## Large ribosomal subunit protein uL1 (rplA) in Bacillus subtilis

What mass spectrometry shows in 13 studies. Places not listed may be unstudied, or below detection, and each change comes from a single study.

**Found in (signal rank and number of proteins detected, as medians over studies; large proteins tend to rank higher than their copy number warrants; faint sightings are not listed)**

- cultured cells [no. 25 of 1600 (7 studies, 11 to 90)]
- pellicle biofilm [no. 46 of 2500 (1 study)]
- spores and germinating cells [no. 55 of 1500 (1 study)]
- spores [no. 60 of 1500 (2 studies, 55 to 64)]

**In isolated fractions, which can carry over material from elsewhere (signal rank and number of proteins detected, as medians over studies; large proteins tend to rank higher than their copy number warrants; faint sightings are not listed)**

- cultured cells, soluble fraction [no. 39 of 1700 (1 study)]
- cultured cells, cytosol [no. 37 of 930 (2 studies, 28 to 46)]

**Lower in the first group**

- 3% ethanol (60 min) vs untreated [Bacillus subtilis PY79 wild-type cells]: 1.7-fold (n=3)
- 3% ethanol (60 min) vs untreated, in stressosome deletion strain [Bacillus subtilis PY79 cells with clean deletion of rsbRA-rsbS and all other stressosome components]: 1.9-fold (n=3)
- 3% ethanol (60 min) vs untreated, in rsbRA/rsbS stop-codon strain [Bacillus subtilis PY79 cells with stop codons in rsbRA and rsbS and deletion of other stressosome components]: 1.6-fold (n=3)
- 60 min at 54 °C vs before heat shock, ymcA deletion [Bacillus subtilis cultures grown in LB medium at 37 °C]: 1.5-fold (n=3)
- transition phase vs late exponential phase, wild type [Bacillus subtilis 168 cells grown in LB]: 2.1-fold (n=4)